# Liver proteome of unexposed Japanese medaka (Oryzias latipes) [1-244 of 1464]

Livers from four male and four female adult Japanese medaka were homogenised and pooled into one sample. These fish were the clean-water control group in a 96-hour experiment on humic acid, the brown organic matter that colours many natural fresh waters.

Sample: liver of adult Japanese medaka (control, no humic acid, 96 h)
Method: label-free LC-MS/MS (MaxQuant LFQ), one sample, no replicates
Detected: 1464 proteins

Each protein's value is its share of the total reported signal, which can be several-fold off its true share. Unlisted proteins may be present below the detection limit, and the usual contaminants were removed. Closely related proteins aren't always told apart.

gene name	name	abundance (ppm)
LOC101155461	FABP domain-containing protein	65000
actb	Actin, cytoplasmic 1	34000
LOC100049273	Fructose-bisphosphate aldolase	31000
eef1a	Elongation factor 1-alpha	26000
gapdh	Glyceraldehyde-3-phosphate dehydrogenase	24000
LOC101157623	Hcy-binding domain-containing protein	21000
Gb	Alpha-type globin	19000
hsp90b1	HATPase_c domain-containing protein	18000
pdia4	Protein disulfide-isomerase A4	15000
p4hb	Protein disulfide-isomerase	14000
LOC110015899	Complement component C3-1	13000
H2L385	Histone H4	11000
hspa5	78 kDa glucose-regulated protein	11000
rrbp1	Rib_recp_KP_reg domain-containing protein	9700
ol-vit1	Phosvitin	9600
LOC101174997	GLOBIN domain-containing protein	9600
cat	Catalase	9000
ahcy	AdoHcyase_NAD domain-containing protein	9000
LOC101161712	Cathepsin D	8800
pdia3	Protein disulfide-isomerase	8500
LOC101169721	Apolipoprotein A-Ib	8500
LOC101168366	IF rod domain-containing protein	8100
pygl	Alpha-1,4 glucan phosphorylase	7400
pgm1	Phosphoglucomutase 1	7100
atp5f1b	ATP synthase subunit beta	6600
LOC101171982	Tr-type G domain-containing protein	6300
LOC101167806	Glutathione S-transferase rho	6000
adh5	PKS_ER domain-containing protein	5200
LOC101156855	Glutamate dehydrogenase (NAD(P)(+))	5100
LOC101160076	ATP synthase subunit alpha	4800
pck2	Phosphoenolpyruvate carboxykinase (GTP)	4800
rpsa	40S ribosomal protein SA	4700
LOC101165831	4-hydroxyphenylpyruvate dioxygenase	4600
LOC101165776	L-lactate dehydrogenase	4500
sod1	Superoxide dismutase	4500
hsc70	Heat shock cognate 71 kDa protein	4500
LOC101168952	IF rod domain-containing protein	4400
LOC101159660	Urate oxidase	4200
LOC101175183	Histone H3	4200
LOC101163636	Glyoxylate reductase/hydroxypyruvate reductase	4100
aldh9A1	4-trimethylaminobutyraldehyde dehydrogenase	4000
tf	Serotransferrin	3900
tpi1	Triosephosphate isomerase	3900
hdlbp	Vigilin	3900
vcp	Transitional endoplasmic reticulum ATPase	3800
LOC101156984	Peptidyl-prolyl cis-trans isomerase	3800
H2B	Histone H2B	3700
LOC101157499	FABP domain-containing protein	3700
UGP2	UTP--glucose-1-phosphate uridylyltransferase	3700
LOC101172485	SCP2 domain-containing protein	3600
vps25	ESCRT-II complex subunit VPS25	3600
rps18	40S ribosomal protein S18	3400
MYH9	Uncharacterized protein	3300
aldh2	Aldedh domain-containing protein	3300
LOC101173933	Glucose-6-phosphate isomerase	3200
LOC101154846	14_3_3 domain-containing protein	3200
LOC101157022	Aldo_ket_red domain-containing protein	3200
LOC101167661	Neutral cholesterol ester hydrolase 1a	3100
hsp90ab1	HATPase_c domain-containing protein	3100
RPL7A	60S ribosomal protein L7a	3000
eno1	2-phospho-D-glycerate hydro-lyase	3000
LOC101161165	Methyltransf_25 domain-containing protein	3000
COMTD1	Uncharacterized protein	3000
snd1	Staphylococcal nuclease domain-containing protein	2900
rps3a	Small ribosomal subunit protein eS1	2900
pc	Pyruvate carboxylase	2800
LOC101158764	TRANSKETOLASE_1 domain-containing protein	2800
LOC101158486	Cytochrome b5 heme-binding domain-containing protein	2800
LOC101156992	Fructose-bisphosphatase	2800
rack1	WD_REPEATS_REGION domain-containing protein	2700
LOC101160141	IF rod domain-containing protein	2600
mdh1	Malate dehydrogenase	2600
LOC101164448	Deleted in malignant brain tumors 1 protein-like	2600
glrx	Glutaredoxin domain-containing protein	2600
rps3	DNA-(apurinic or apyrimidinic site) lyase	2600
sord	PKS_ER domain-containing protein	2600
vit-6	Phosvitin	2500
pbld	Phenazine biosynthesis-like protein domain containing 2	2500
rps4x	40S ribosomal protein S4	2500
rpl7	Ribosomal protein L7	2500
rpl13	60S ribosomal protein L13	2500
pah	Phe-4-monooxygenase	2400
rpl23	60S ribosomal protein L23	2400
1-sf	Zona pellucida sperm-binding protein 3	2400
rps27a	40S ribosomal protein S27a	2400
LOC101163991	ADP/ATP translocase	2200
LOC101169735	Calreticulin	2200
rpn2	Dolichyl-diphosphooligosaccharide--protein glycosyltransferase subunit 2	2100
LOC101158485	Nucleoside diphosphate kinase	2100
rps2	40S ribosomal protein S2	2100
acta1	Actin, alpha skeletal muscle	2100
rpl4	Ribos_L4_asso_C domain-containing protein	2100
anxa4	Annexin	2100
rps8	40S ribosomal protein S8	2000
LOC101162575	Cytochrome P450 4V2	2000
LOC101166157	Thioredoxin domain-containing protein	2000
LOC101157325	Serine--pyruvate aminotransferase	2000
rpn1	Dolichyl-diphosphooligosaccharide--protein glycosyltransferase subunit 1	1900
aldh7a1	Aldedh domain-containing protein	1900
LOC101163242	D-arabinitol 2-dehydrogenase [ribulose-forming]	1800
agl	4-alpha-glucanotransferase	1800
rpl6	60S ribosomal protein L6	1700
got2	Aspartate aminotransferase	1700
rpl23a	Ribosomal_L23eN domain-containing protein	1700
eef1g	Uncharacterized protein	1700
rplp0	RL10P_insert domain-containing protein	1600
LOC100125518	UDPGT domain-containing protein	1600
rps16	Uncharacterized protein	1600
H2L747	Histone H2A	1600
selenbp1	Uncharacterized protein	1600
hspd1	60 kDa chaperonin	1600
ppib	Peptidyl-prolyl cis-trans isomerase	1600
LOC101168810	Tubulin alpha chain	1600
cltc	Clathrin heavy chain	1500
LOC101175665	Scavenger receptor class B, member 2a	1500
LOC101156566	Cytochrome P450, family 2, subfamily N, polypeptide 13	1500
rps9	40S ribosomal protein S9	1500
LOC101163028	Apolipoprotein A-II	1500
MDH2	Malate dehydrogenase	1500
LOC101169459	Sulfurtransferase	1500
rpl10a	Ribosomal protein	1500
LOC101162958	Eukaryotic translation elongation factor 1 delta a (guanine nucleotide exchange protein)	1500
LOC101161140	Phosvitin	1400
LOC100049432	Zona pellucida sperm-binding protein 4	1400
LOC101170474	40S ribosomal protein S20	1400
h6pd	Hexose-6-phosphate dehydrogenase/glucose 1-dehydrogenase	1400
ranbp9	Uncharacterized protein	1400
LOC105357179	C1q domain-containing protein	1400
LOC101156833	Lipocln_cytosolic_FA-bd_dom domain-containing protein	1400
rps11	40S ribosomal protein S11	1400
LOC101157767	Uncharacterized protein	1400
rpl17	60S ribosomal protein L17	1400
A0A3B3I175	Tubulin domain-containing protein	1300
uroc1	Imidazolonepropionate hydrolase	1300
rps25	40S ribosomal protein S25	1300
aco1	Citrate hydro-lyase	1300
rpl8	60S ribosomal protein L8	1300
aldh6a1	Aldedh domain-containing protein	1300
LOC101174660	10-formyltetrahydrofolate dehydrogenase	1300
LOC101163230	Ribosomal protein L15	1300
LOC101160342	S-adenosylmethionine synthase	1200
LOC101157170	Dehydrogenase/reductase (SDR family) member 9	1200
rpl18	Ribosomal_L18e/L15P domain-containing protein	1200
rpl24	TRASH domain-containing protein	1200
prdx2	Peroxiredoxin-1	1200
ftcd	Formimidoyltetrahydrofolate cyclodeaminase	1200
hadhb	Trifunctional enzyme subunit beta, mitochondrial	1200
PGAM1	Phosphoglycerate mutase	1200
rps28	40S ribosomal protein S28	1200
pdia6	Protein disulfide-isomerase A6	1200
LOC101155548	RNA helicase	1100
dpyd	Dihydropyrimidine dehydrogenase	1100
LOC111948423	Cytochrome P450, family 2, subfamily Y, polypeptide 3	1100
rpl5	Ribosomal_L18_c domain-containing protein	1100
sec61a1	Protein transport protein SEC61 subunit alpha	1100
pgk1	Phosphoglycerate kinase	1100
LOC101160304	Calreticulin	1100
hspa4	Heat shock protein 4b	1100
LOC101172074	AMP-binding domain-containing protein	1100
LOC101166874	Large ribosomal subunit protein uL3	1100
hal	Histidine ammonia-lyase	1100
rps14	Uncharacterized protein	1100
rpl12	60S ribosomal protein L12	1100
hsd17b4	Peroxisomal multifunctional enzyme type 2	1100
rpl18a	60S ribosomal protein L18a	1100
ddost	Dolichyl-diphosphooligosaccharide--protein glycosyltransferase 48 kDa subunit	1100
rpl31	60S ribosomal protein L31	1100
rpl21	60S ribosomal protein L21	1100
LOC101154892	Inorganic diphosphatase	1100
rgn	Gluconolactonase	1100
LOC101168276	Acyl-coenzyme A oxidase	1000
FBN1	Uncharacterized protein	1000
txn	Thioredoxin	1000
taldo1	Transaldolase	1000
hadha	Enoyl-CoA hydratase	1000
A0A3B3ICT9	H15 domain-containing protein	1000
rps12	40S ribosomal protein S12	1000
LOC101160498	Dehydrogenase/reductase SDR family member 11	990
abat	(S)-3-amino-2-methylpropionate transaminase	990
sdr16c5	Short chain dehydrogenase/reductase family 16C, member 5a	990
agxt2	Alanine--glyoxylate aminotransferase 2, mitochondrial	990
phyh	Phytanoyl-CoA 2-hydroxylase	990
LOC101170853	N-myc downstream regulated 1a	980
LOC101175580	Hcy-binding domain-containing protein	970
RPL35	60S ribosomal protein L35	970
LOC101156839	Aldehyde dehydrogenase	970
LOC101160979	Ribosomal_L16 domain-containing protein	960
hyou1	Uncharacterized protein	950
yb1	Y-box binding protein	940
ncl	Nucleolin	930
LOC101163130	Heme binding protein 2	920
LOC101155789	Spectrin beta chain	910
upb1	CN hydrolase domain-containing protein	910
rpl27	60S ribosomal protein L27	910
dio1	Iodothyronine deiodinase	910
LOC101155449	Actinin alpha 4	900
mttp	Vitellogenin domain-containing protein	900
ssr4	Signal sequence receptor subunit delta	900
LOC101175406	Nucleoside diphosphate kinase B	890
LOC101157969	Tubulin beta chain	890
aldh4a1	Multifunctional fusion protein	880
aldh8a1	Aldedh domain-containing protein	880
dpys	Amidohydro-rel domain-containing protein	880
dmgdh	Dimethylglycine dehydrogenase, mitochondrial	870
LOC101161232	Profilin	870
rps6	40S ribosomal protein S6	860
LOC101156406	Carboxylic ester hydrolase	860
LOC101166486	NADPH--cytochrome P450 reductase	850
LOC101167287	14_3_3 domain-containing protein	850
LOC101158817	NADH-cytochrome b5 reductase	840
gstz1	Maleylacetoacetate isomerase	840
atp5f1c	ATP synthase subunit gamma	840
gbe1	1,4-alpha-glucan branching enzyme	830
ctsz	Cathepsin X	830
LOC101163516	14_3_3 domain-containing protein	830
rpl13a	60S ribosomal protein L13a	820
rps5	Ribosomal_S7 domain-containing protein	810
FABP7	Brain-specific fatty acid binding protein	810
cyp3a40	Cytochrome P450 3A40	810
rpl11	60S ribosomal protein L11	800
mgst1	Glutathione transferase	800
cant1	Soluble calcium-activated nucleotidase 1	800
rps7	40S ribosomal protein S7	790
LOC101175136	Large ribosomal subunit protein eL22	790
LOC101154812	eIF-5a domain-containing protein	790
rps13	40S ribosomal protein S13	780
ctsa	Carboxypeptidase	780
rps21	40S ribosomal protein S21	780
CNP	2,3-cyclic-nucleotide 3-phosphodiesterase	770
rpl14	60S ribosomal protein L14	770
LOC101168509	Rab GDP dissociation inhibitor	770
LOC101159957	ADF-H domain-containing protein	770
ephx2	AB hydrolase-1 domain-containing protein	770
LOC101163554	Bile salt export pump	770
gsta4	Glutathione transferase	760
steap4	STEAP family member 4	760
gstk1	DSBA domain-containing protein	750
LOC101174176	Thioredoxin domain-containing protein	750
LOC101172875	Enoyl reductase (ER) domain-containing protein	750
retsat	Amino_oxidase domain-containing protein	740
hgd	Homogentisate 1,2-dioxygenase	730
aco2	Aconitate hydratase, mitochondrial	730
canx	Calnexin	720
rpl9	60S ribosomal protein L9	710

Besides glycolytic enzymes and ER chaperones, the top of the list carries typical hepatocyte products: a homocysteine-binding methyltransferase, complement C3, apolipoprotein A-I, transferrin, catalase, urate oxidase and 4-hydroxyphenylpyruvate dioxygenase. Phosvitin, a cleavage product of the yolk precursor vitellogenin, reflects the females in the pool, since vitellogenin is made in the female fish liver. Globins indicate blood retained in the tissue. Values are each protein's share of the total signal, not absolute amounts, and the replicates are repeated runs of a single pooled sample rather than separate fish.